**Saccharomyces cerevisiae MIR1 Mitochondrial phosphate carrier protein [P23641]**

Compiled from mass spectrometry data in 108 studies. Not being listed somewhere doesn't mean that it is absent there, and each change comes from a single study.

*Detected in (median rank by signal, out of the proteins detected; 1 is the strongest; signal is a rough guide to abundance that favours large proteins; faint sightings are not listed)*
meiotic cells — no. 100 of 2600 (1 study)
colonies — no. 130 of 2500 (1 study)
cultured cells — no. 310 of 2800 (91 studies, middle half 220 to 450)
yeast bread (Triticum aestivum with Saccharomyces cerevisiae) — no. 520 of 1400 (1 study)

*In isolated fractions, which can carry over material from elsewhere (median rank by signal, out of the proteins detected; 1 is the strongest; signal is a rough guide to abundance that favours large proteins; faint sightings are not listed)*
cultured cells, mitochondria — no. 22 of 2600 (7 studies, 9 to 36)
cultured cells, 3,000 g pellet — no. 30 of 3900 (1 study)
cultured cells, 1,000 g pellet — no. 66 of 3900 (1 study)
cultured cells, vacuolar membrane — no. 70 of 2600 (1 study)
cultured cells, insoluble fraction — no. 110 of 3000 (2 studies)
cultured cells, 6,000 g pellet — no. 160 of 4000 (1 study)
cultured cells, ribosomes — no. 140 of 1900 (1 study)
cultured cells, pellet fraction (high molecular weight complexes) — no. 160 of 830 (1 study)
cultured cells, carbonate-washed membranes — no. 360 of 2900 (1 study)
cultured cells, nucleus — no. 390 of 3400 (2 studies, 81 to 700)
cultured cells, soluble fraction — no. 280 of 1500 (2 studies, 240 to 320)
cultured cells, chromatin — no. 720 of 4000 (1 study)
cultured cells, crude membranes — no. 930 of 3500 (1 study)

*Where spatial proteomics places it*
mitochondrion — yeast cells

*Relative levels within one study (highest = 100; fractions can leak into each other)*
fractions of cultured cells: ER membranes, Rtn1 immunoisolation 100, carbonate-washed membranes 99, crude membranes 40, whole 30
fractions of cultured cells: 3,000 g pellet 100, 1,000 g pellet 85, 6,000 g pellet 27, 12,000 g pellet 1, down to 24,000 g pellet 1

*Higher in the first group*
41°C for 4 h vs 25°C, in wild-type — Saccharomyces cerevisiae BY4741 cells grown in YPD — 2.1× (n=3)
tif51A-3 eIF5A mutant vs wild-type, both at 25°C — Saccharomyces cerevisiae BY4741 cells grown in YPD — 1.6× (n=3)
48 h vs 24 h of growth, wild type — Saccharomyces cerevisiae whole-cell lysates from liquid culture — 2.2× (n=4)
ethanol vs glucose as carbon source, wild type — Saccharomyces cerevisiae cells — 7.7× (n=4)
oleate vs glucose as carbon source — whole cells of Saccharomyces cerevisiae strain BY4741 — 2.6× (n=4)

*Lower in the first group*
46 °C for 10 min vs 25 °C — soluble fraction of Saccharomyces cerevisiae cultures — 12× (n=3)
ups1Δ vs wild type — Saccharomyces cerevisiae cells grown in synthetic complete glucose medium — 1.9× (n=4)
37 °C for 60 min vs 25 °C, Hsf1-depleted Msn2/4-deleted cells — Saccharomyces cerevisiae cells — 1.7× (n=3)
10 h vs 0 h in sporulation medium — diploid SK1 budding yeast cells — 1.8× (n=3)
desiccated and rehydrated soluble fraction vs total lysate — clarified lysate of Saccharomyces cerevisiae BY4742 cells from log-phase culture — 9.5× (n=3)

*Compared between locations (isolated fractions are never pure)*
Elo3-isolated ER membranes vs whole cell lysate — Saccharomyces cerevisiae cells expressing Elo3 bait grown in SCD complete medium — 5.8× higher (n=3)
Rtn1-isolated ER membranes vs whole cell lysate — Saccharomyces cerevisiae cells expressing Rtn1 bait grown in SCD complete medium — 5.4× higher (n=3)